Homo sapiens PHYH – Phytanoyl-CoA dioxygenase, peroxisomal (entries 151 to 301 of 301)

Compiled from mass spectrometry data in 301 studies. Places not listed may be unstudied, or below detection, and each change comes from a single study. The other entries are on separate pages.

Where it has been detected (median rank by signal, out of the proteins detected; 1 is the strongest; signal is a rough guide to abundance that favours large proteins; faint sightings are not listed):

  neural stem cells  rank 4900 of 8400 (2 studies, 4600 to 5100)
  MFM223 and MDA-MB-231 cells  rank 4400 of 6900 (1 study)
  SK-MEL-28 cells  rank 5700 of 11000 (1 study)
  HAP1 cells  rank 4600 of 7200 (5 studies, 3800 to 5700)
  SNU-C5 cells (Homo sapiens with Escherichia coli)  rank 5200 of 9100 (1 study)
  HT-1080 cells  rank 5200 of 8900 (1 study)
  A431 cells  rank 4900 of 7900 (1 study)
  SNU-C5 cells  rank 4900 of 8000 (1 study)
  LS180 cells  rank 5800 of 11000 (1 study)
  HFFF-TERT fibroblasts  rank 4600 of 6900 (2 studies, 3900 to 5300)
  SK-N-BE(2) cells  rank 4900 of 7600 (1 study)
  HEK293 cells  rank 4900 of 7500 (7 studies, 3400 to 5700)
  induced pluripotent stem cells  rank 5000 of 7800 (7 studies, 3000 to 5400)
  Jurkat cells  rank 5000 of 7500 (3 studies, 4100 to 5300)
  U2OS cells  rank 4900 of 7300 (2 studies, 4500 to 5400)
  MDA-MB-468 cells  rank 6000 of 11000 (1 study)
  HEK293T cells  rank 5300 of 8000 (6 studies, 3700 to 5900)
  SK-MEL-2 cells  rank 5400 of 8000 (1 study)
  KYSE-270 cells  rank 5400 of 8300 (1 study)
  HMy2.C1R cells  rank 5300 of 7700 (1 study)
  K562 cells  rank 5500 of 8300 (2 studies, 5400 to 5700)
  HCT116 cells  rank 6200 of 9900 (2 studies, 6100 to 6200)
  trophectoderm-like cells  rank 5900 of 8600 (1 study)
  A375 cells  rank 6200 of 9000 (1 study)
  iPSC-derived macrophages  rank 6400 of 9100 (1 study)

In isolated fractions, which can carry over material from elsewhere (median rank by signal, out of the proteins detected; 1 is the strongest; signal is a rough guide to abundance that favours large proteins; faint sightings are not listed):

  liver, low-speed pellet  rank 630 of 3600 (1 study)
  liver, microsomes  rank 780 of 3800 (1 study)
  cerebral cortex, sarkosyl-insoluble fraction  rank 550 of 1800 (1 study)

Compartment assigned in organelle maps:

  peroxisome  Flp-In 293 cells, MRC-5 cells, fibroblasts, U2OS cells, liver, SGBS adipocytes, iNeurons

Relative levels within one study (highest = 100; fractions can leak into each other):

  HCC70 cells 100, HCC1569 cells 100, HCC1937 cells 87, MCF7 cells 71, down to SK-BR-3 cells 37
  MDA-MB-157 cells 100, HCC1143 cells 85, T47D cells 78, HCC38 cells 71, down to CAL-51 cells 34
  HCC2157 cells 100, HCC1937 cells 47, BT-549 cells 36, HCC1599 cells 35, down to MDA-MB-453 cells 21
  hepatocytes 100, Kupffer cells 9, hepatic stellate cells 3
  foreskin fibroblasts 100, induced pluripotent stem cells 66, embryoid bodies 49
  induced pluripotent stem cells 100, RKO cells 83, HT-29 cells 35
  NALM-6 cells 100, LC4-1 cells 79, NALM-16 cells 70, 380 cells 69, down to MOLT-16 cells 16
  PLC/PRF/5 cells 100, Huh7 cells 10, HuH-6 cells 7, Hep3B cells 5, down to PH5CH hepatocytes 1
  NCI-H2030 cells 100, MCF7 cells 55, A431 cells 47, Jurkat cells 39, down to SK-MEL-147 cells 12
  AsPC-1 cells 100, MIA PaCa-2 cells 69, PANC-1 cells 31, HPAC cells 12, down to SW1990 cells 3
  PLC/PRF/5 cells 100, Huh7 cells 10, Huh-6 cells 7, Hep3B cells 5, down to PH5CH cells 1
  fractions of HEK293T cells: REEP5-positive ER membrane vesicles 100, microsomes 43, whole 15
  fractions of HEK293T cells: SEC61b-positive ER membrane vesicles 100, microsomes 52, whole 27

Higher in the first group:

  6 Gy irradiation (48 h) vs untreated, in PBRM1 knockout cells, in human 1BR3-hTERT immortalized fibroblasts: 1.9-fold (n=2)
  22Rv1 prostate cancer cells vs benign RWPE-1 cells, both in MEM, in human 22Rv1 prostate cancer cells vs human RWPE-1 benign prostate epithelial cells: 2.5-fold (n=3)
  A922500 (DGAT1 inhibitor, 72 h) vs untreated, in human A375 melanoma cells: 1.6-fold (n=3)
  riboflavin-deficient vs 1 µM riboflavin medium, 144 h, in human A375 melanoma cells: 1.6-fold (n=5)
  gefitinib (48 h) vs untreated, both with control siRNA, in human A431 epidermoid carcinoma cells: 1.5-fold (n=3)
  tubercidin vs DMSO, SARS-CoV-2 infected, in human A549-ACE2 cells: 1.5-fold (n=4)
  osteogenic induction for 14 days vs growth medium (day 0), control shRNA cells, in human ASC/TERT1 adipose-derived mesenchymal stem cells carrying a control shRNA vector: 1.8-fold (n=3)
  EBV infection (4 days) vs uninfected, in primary B cells isolated from human peripheral blood and cultured: 1.8-fold (n=3)
  EBV infection (7 days) vs uninfected, in primary B cells isolated from human peripheral blood and cultured: 2.1-fold (n=3)
  EBV infection (14 days) vs uninfected, in primary B cells isolated from human peripheral blood and cultured: 2.1-fold (n=3)
  EBV infection (28 days) vs uninfected, in primary B cells isolated from human peripheral blood and cultured: 2.5-fold (n=3)
  STM METTL3 inhibitor vs DMSO, in cultured human cells: 1.5-fold (n=4)
  rosiglitazone vs solvent control, in adipocytes differentiated in culture from stromal vascular fraction cells of human subcutaneous adipose tissue: 2.9-fold (n=7)
  gefitinib-resistant HCC827/GR vs parental HCC827, in human HCC827 lung adenocarcinoma cells: quantified only in GR resistant (n=3)
  ATP5F1B knockout vs wild type, in human HEK293 cells: 2-fold (n=3)
  chronic heat stress 39 °C for 4 days vs 37 °C, wild type, in human HEK293T cells: 1.6-fold (n=3)
  RSL3 vs vehicle (DMSO), in human HT-1080 fibrosarcoma cells: 1.3-fold (n=3)
  induced hepatocytes vs iPSCs, both control, in induced hepatocytes differentiated from human iPSCs in culture vs human induced pluripotent stem cells: 2.7-fold (n=5)
  day 4 vs day 0 of neuronal differentiation, in H9 human embryonic stem cells differentiating into induced neurons by NGN2 induction: 1.4-fold (n=2)
  day 6 vs day 0 of neuronal differentiation, in H9 human embryonic stem cells differentiating into induced neurons by NGN2 induction: 1.6-fold (n=2)
  day 8 vs day 0 of neuronal differentiation, in H9 human embryonic stem cells differentiating into induced neurons by NGN2 induction: 1.5-fold (n=2)
  day 3 of neuronal differentiation vs undifferentiated iPSCs, in human KOLF2.1J iPSCs differentiated into neurons in culture: 1.7-fold (n=5)
  day 17 of differentiation vs day 0 iPSCs, in human Ff-I01 iPSCs differentiated into hepatocyte-like cells in 2D culture: 2.5-fold (n=2)
  day 21 of differentiation vs day 0 iPSCs, in human Ff-I01 iPSCs differentiated into hepatocyte-like cells in 2D culture: 1.6-fold (n=3)
  imatinib-resistant ImR vs parental K562, both drug-free, in human K562 chronic myeloid leukemia cells and their imatinib-resistant derivative ImR: 1.5-fold (n=4)
  differentiation day 2 (48 h) vs proliferating myoblasts (day -1), in immortalized human KM155C25 skeletal muscle satellite cells: 1.8-fold (n=3)
  differentiation day 3 (72 h) vs proliferating myoblasts (day -1), in immortalized human KM155C25 skeletal muscle satellite cells: 1.7-fold (n=3)
  differentiation day 4 (96 h) vs proliferating myoblasts (day -1), in immortalized human KM155C25 skeletal muscle satellite cells: 1.9-fold (n=3)
  LNCaP prostate cancer cells vs benign RWPE-1 cells, both in MEM, in human LNCaP prostate cancer cells vs human RWPE-1 benign prostate epithelial cells: 3.2-fold (n=3)
  compound T (48 h) vs DMSO, in human LNCaP cells: 1.9-fold (n=3)
  co-culture with neural progenitor cells vs spheroids alone, in human MCF-7 breast cancer cells FACS-sorted from 3D spheroids: 1.8-fold (n=4)
  long-term estrogen deprivation vs parental regular medium, in human MCF7 breast cancer cells: 1.8-fold (n=3)
  radioresistant vs parental (radiosensitive), in human MDA-MB-231 triple-negative breast cancer cells: 2.3-fold (n=3)
  palbociclib (24 h) vs DMSO, in human MM.1S multiple myeloma cells: 1.4-fold (n=2)
  IGF1 supplementation vs none, day 5 of differentiation, in primary human myotubes differentiated in culture from skeletal muscle myoblasts in serum-free medium: 3.7-fold (n=4)
  IGF1 supplementation vs none, day 7 of differentiation, in primary human myotubes differentiated in culture from skeletal muscle myoblasts in serum-free medium: 3.1-fold (n=4)
  ALKAL2 with lorlatinib vs ALKAL2 alone, 24 h, in human NB1 neuroblastoma cells: 1.7-fold (n=2)
  DOT1L inhibitor vs DMSO, in human OCI-Ly8 diffuse large B cell lymphoma cells: 1.9-fold (n=4)
  EZH2 inhibitor vs DMSO, in human OCI-Ly8 diffuse large B cell lymphoma cells: 1.8-fold (n=4)
  DOT1L inhibitor plus EZH2 inhibitor vs DMSO, in human OCI-Ly8 diffuse large B cell lymphoma cells: 2.7-fold (n=4)
  3 nM carfilzomib (16 h) vs DMSO, in human OPM2 multiple myeloma cells: 1.4-fold (n=3)
  RMC-7977 (24 h) vs DMSO, in human PANC-1 pancreatic cancer cells: 1.6-fold (n=3)
  RMC-7977 (168 h) vs DMSO, in human PANC-1 pancreatic cancer cells: 1.9-fold (n=3)
  sotorasib (3 days) vs DMSO, in human pancreatic ductal adenocarcinoma cells: 2-fold (n=3)
  sotorasib (5 days) vs DMSO, in human pancreatic ductal adenocarcinoma cells: 1.9-fold (n=3)
  5 uM brequinar (24 h) vs DMSO, in human PaTu-8902 pancreatic cancer cells: 1.4-fold (n=3)
  500 nM brequinar (7 days) vs DMSO, in human PaTu-8902 pancreatic cancer cells: 1.7-fold (n=3)
  5 uM brequinar (7 days) vs DMSO, in human PaTu-8902 pancreatic cancer cells: 1.4-fold (n=3)
  500 nM brequinar (24 h) vs DMSO, in human PaTu-8988T pancreatic cancer cells: 1.5-fold (n=3)
  5 uM brequinar (24 h) vs DMSO, in human PaTu-8988T pancreatic cancer cells: 2.4-fold (n=3)
  day 18 vs day 0 of neuronal induction, 2D culture, in human ReNcell neural stem cells differentiated into neurons: 1.4-fold (n=2)
  rosiglitazone vs DMSO (8 days), in in vitro differentiated human SGBS adipocytes: 1.7-fold (n=3)
  retinoic acid in 10% FBS for 6 days vs undifferentiated, in human SH-SY5Y neuroblastoma cells: 1.7-fold (n=3)
  retinoic acid then retinoic acid plus TPA in 10% FBS for 6 days vs undifferentiated, in human SH-SY5Y neuroblastoma cells: 2.1-fold (n=3)
  differentiation for 10 days vs undifferentiated, wild type, in human SH-SY5Y neuroblastoma cells: 1.7-fold (n=3)
  hypoxia vs normoxia, both at pH 7.4, in human SW1222 colorectal cancer cells: 2.1-fold (n=3)
  hypoxia vs normoxia, both at pH 6.4, in human SW1222 colorectal cancer cells: 1.5-fold (n=3)
  MVA infection (12 h) vs mock-infected (12 h), in PMA-differentiated human THP-1 macrophages: 1.3-fold (n=2)
  MVA infection with cytosine arabinoside (12 h) vs mock-infected (12 h), in PMA-differentiated human THP-1 macrophages: 1.3-fold (n=2)
  2% DMSO vs N2B27 medium without DMSO, in human naive pluripotent stem cells differentiated in 2D culture toward trophectoderm: 1.7-fold

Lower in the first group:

  SARS-CoV-2 infection vs mock, both vehicle-treated, in primary normal human bronchial epithelial cells (NHBE) grown in culture: quantified only in mock vehicle (n=6)
  SARS-CoV-2 infection (24 h) vs mock, in human Calu-3 cells: 1.7-fold (n=3)
  day 70 vs day 0 of differentiation, in human cerebral organoids derived from stem cells: 1.6-fold (n=4)
  embryoid bodies vs iPSCs, in embryoid bodies differentiated from human hi12 iPSCs vs human hi12 induced pluripotent stem cells: 1.4-fold (n=3)
  embryoid body differentiation vs undifferentiated stem cells, in embryoid bodies differentiated from human HS980 embryonic stem cells vs human HS980 embryonic stem cells: 1.4-fold (n=3)
  polychromatophilic stage vs late basophilic stage, in FACS-sorted erythroid cells from in vitro differentiation of human CD34+ hematopoietic stem and progenitor cells: 1.6-fold (n=4)
  TM9SF2 knockdown vs non-targeting shRNA control, in human H460 lung cancer cells: 1.6-fold (n=3)
  AAV5 triple transfection (72 h) vs mock transfection, in human FreeStyle 293-F (HEK293) suspension cells: 9.4-fold (n=3)
  PNPLA3-I148M vs wild-type PNPLA3, in human Hep3B hepatoma cells with endogenous PNPLA3 (HiBiT-tagged): 1.3-fold (n=8)
  acetaminophen plus interleukin-6 vs interleukin-6 alone, in human HepG2 hepatoma cells: 1.6-fold (n=3)
  diclofenac plus interleukin-6 vs interleukin-6 alone, in human HepG2 hepatoma cells: 2.2-fold (n=3)
  acetaminophen vs DMSO vehicle, in human HepG2 hepatoma cells: 1.5-fold (n=3)
  diclofenac vs DMSO vehicle, in human HepG2 hepatoma cells: 2.3-fold (n=3)
  vaccinia virus 6 h vs 18 h mock, in human HFFF-TERT fibroblasts: 1.4-fold (n=3)
  vaccinia virus 8 h vs 18 h mock, in human HFFF-TERT fibroblasts: 1.5-fold (n=3)
  vaccinia virus 18 h vs 18 h mock, in human HFFF-TERT fibroblasts: 1.7-fold (n=3)
  MVA infection (8 h) vs mock-infected, in human HFFF-TERT telomerase-immortalised foreskin fibroblasts: 1.7-fold (n=2)
  MVA infection (12 h) vs mock-infected, in human HFFF-TERT telomerase-immortalised foreskin fibroblasts: 1.8-fold (n=2)
  MVA infection with cytosine arabinoside (18 h) vs mock-infected, in human HFFF-TERT telomerase-immortalised foreskin fibroblasts: 2-fold (n=2)
  dengue virus 2 infection vs mock, in empty-vector control cells, in human Huh7.5 hepatoma cells transduced with lentivirus: 2.3-fold (n=5)
  day 7 of neuronal induction vs undifferentiated iPSCs, in human iPSC-derived cells carrying doxycycline-inducible NGN2, cultured feeder-free: 2.3-fold (n=3)
  day 14 of neuronal induction vs undifferentiated iPSCs, in human iPSC-derived cells carrying doxycycline-inducible NGN2, cultured feeder-free: 1.8-fold (n=3)
  day 10 of neuronal differentiation vs undifferentiated iPSCs, in human KOLF2.1J iPSCs differentiated into neurons in culture: 2.1-fold (n=5)
  day 4 of differentiation vs day 0 iPSCs, in human Ff-I01 iPSCs differentiated into hepatocyte-like cells in 2D culture: 2.7-fold (n=2)
  day 9 of differentiation vs day 0 iPSCs, in human Ff-I01 iPSCs differentiated into hepatocyte-like cells in 2D culture: 2-fold (n=3)
  day 11 of differentiation vs day 0 iPSCs, in human Ff-I01 iPSCs differentiated into hepatocyte-like cells in 2D culture: 2.5-fold (n=3)
  hepatocellular carcinoma tumor vs adjacent non-tumor tissue, in liver tissue from patients with hepatocellular carcinoma: 2.5-fold (n=124)
  lymphocyte-rich hepatocellular carcinoma vs adjacent normal tissue, in formalin-fixed paraffin-embedded liver tissue from patients with hepatocellular carcinoma: 2.6-fold (n=13)
  hepatocellular carcinoma tumor vs adjacent non-tumorous liver, in immune cell-depleted cell pellets (tumor, hepatocyte and stromal cells) from liver tissue of patients with hepatocellular carcinoma: 1.7-fold (n=29)
  severe alcohol-related hepatitis vs healthy liver, in RIPA-soluble protein fraction of human liver tissue: 3.1-fold (n=11)
  alcohol-related cirrhosis vs healthy liver, in RIPA-soluble protein fraction of human liver tissue: 2.7-fold (n=11)
  IFNγ (250 U/ml, 48 h) vs untreated, in human MD55A3 melanoma cells: quantified only in Untreated (n=2)
  crenolanib plus HPI-1 combination vs DMSO control, in human MOLM-14 acute myeloid leukemia cells: 1.5-fold (n=3)
  12 h after enzymatic dissociation vs undissociated monolayer, in human induced pluripotent stem cell-derived retinal pigment epithelium monolayers: 1.5-fold (n=3)
  500 nM decitabine vs untreated, in human SKOV3-IP1 ovarian cancer cells: 2.3-fold (n=3)
  BAP1 overexpression vs control, in trophoblast organoids derived from human trophoblast stem cells: 1.5-fold (n=3)
  100 mM ethanol for 48 h vs untreated, in human VL-17A cells (HepG2 derivative overexpressing alcohol dehydrogenase and CYP2E1): 1.7-fold (n=5)

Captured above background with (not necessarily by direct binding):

  EGFP-MAST1 truncation mast27 pull-down vs EGFP alone, in GFP-Trap pull-downs from human HEK293 cells overexpressing EGFP-tagged constructs: quantified only in MAST1 trunc 27 (n=3)
  ER-tag anti-HA IP vs control-tag IP, in human HEK293T cells expressing EMC3-mScarlet epitope-tag constructs: quantified only in ER IP (n=3)

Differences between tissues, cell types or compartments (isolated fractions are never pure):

  late vs early endosomes, infected without amphotericin B, in Homo sapiens A549 cells: 1.9-fold lower (n=3)
  primary adipocytes vs stromal vascular fraction, in Homo sapiens: 1.7-fold higher (n=7)
  membrane/organelle fraction vs cytosol, resting cells, in Homo sapiens CD4+ T cells: 2.8-fold higher (n=3)
  fibroblasts vs iPSCs, in Homo sapiens: 1.5-fold higher (n=3)
  microsomes vs cell lysate, in human HEK293T cells expressing cleavable epitope-tagged REEP5: 2.6-fold higher (n=3)
  microsomes vs cell lysate, in human HEK293T cells expressing cleavable epitope-tagged SEC61b: 1.9-fold higher (n=3)
  hepatic stellate cells vs hepatocytes, in Homo sapiens: 27-fold lower (n=3)
  HT-29 cells vs iPSCs, in Homo sapiens: 2.7-fold lower (n=3)
  ductal organoids vs exocrine tissue, in Homo sapiens: 2.7-fold lower (n=2)

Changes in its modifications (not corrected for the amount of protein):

  Y111 phosphorylation (O14832): imatinib-resistant ImR vs parental K562, both drug-free, in human K562 chronic myeloid leukemia cells and their imatinib-resistant derivative ImR: 4-fold higher (n=4)